== Sus scrofa ADAM10 (Disintegrin and metalloproteinase domain-containing protein 10) ==

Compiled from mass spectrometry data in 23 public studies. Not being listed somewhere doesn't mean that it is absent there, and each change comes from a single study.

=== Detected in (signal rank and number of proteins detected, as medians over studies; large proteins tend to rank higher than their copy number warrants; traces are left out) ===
- ileal contents [rank 110 of 270 (1 study)]
- stomach fundus [rank 400 of 2400 (1 study)]
- stomach pylorus [rank 550 of 3000 (1 study)]
- anterior pituitary cells [rank 880 of 6400 (1 study)]
- pituitary gland [rank 880 of 6400 (1 study)]
- cecum [rank 860 of 3500 (1 study)]
- lung [rank 1100 of 6100 (1 study)]
- glomerulus [rank 590 of 1400 (1 study)]
- lung [rank 1200 of 4600 (1 study)]
- pancreatic ductal organoids [rank 1600 of 8300 (1 study)]
- cerebrospinal fluid [rank 490 of 740 (1 study)]
- caudate nucleus [rank 1300 of 5100 (1 study)]
- jejunum [rank 1100 of 3500 (1 study)]
- ileum [rank 1100 of 3300 (1 study)]
- WSL cells [rank 1200 of 3600 (1 study)]
- adenohypophysis [rank 1100 of 2600 (1 study)]
- endometrium [rank 1800 of 5100 (1 study)]
- pancreas [rank 2200 of 6500 (2 studies, 2000 to 2300)]
- peripheral blood mononuclear cells [rank 1400 of 2800 (1 study)]
- distal colon [rank 1600 of 3200 (1 study)]
- liver [rank 2500 of 5600 (1 study)]
- lung lower lobe [rank 2100 of 3200 (1 study)]
- proximal colon [rank 2200 of 3500 (1 study)]
- cerebral cortex [rank 2600 of 4600 (1 study)]
- granulosa cells [rank 2400 of 3700 (2 studies, 2200 to 2600)]
- longissimus dorsi muscle [rank 3400 of 5100 (1 study)]
- left atrium [rank 3500 of 5200 (1 study)]
- right ventricle [rank 3500 of 5000 (1 study)]

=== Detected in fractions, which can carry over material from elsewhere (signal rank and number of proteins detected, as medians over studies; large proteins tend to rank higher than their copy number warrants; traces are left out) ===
- gastric parietal cells, stimulation-associated vesicles [rank 60 of 2400 (1 study)]
- gastric parietal cells, tubulovesicles [rank 94 of 2400 (1 study)]
- seminal plasma, extracellular vesicles [rank 330 of 1200 (1 study)]

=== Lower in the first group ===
- longissimus dorsi muscle of large-body Lijiang pigs | 6 months vs 0 months old, large-body Lijiang pigs | 2.7× (n=3)